== Oryza sativa 17.9 kDa class I heat shock protein (HSP17.9A) ==

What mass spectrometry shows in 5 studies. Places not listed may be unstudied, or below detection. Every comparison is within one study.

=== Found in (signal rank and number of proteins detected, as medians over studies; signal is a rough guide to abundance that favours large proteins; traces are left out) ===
cultured cells	rank 1300 of 1900 (1 study)
seedling	rank 2500 of 4200 (1 study)
shoot (Oryza sativa with Rhizoctonia solani)	rank 2700 of 4300 (1 study)
leaf	rank 4900 of 7700 (2 studies)

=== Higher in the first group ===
150 mM NaCl (12 h) vs untreated — leaves of two-week-old hydroponically grown rice plants — 5.6-fold (n=3)

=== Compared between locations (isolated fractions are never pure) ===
seed vs leaf — Oryza sativa — 92-fold higher (n=3)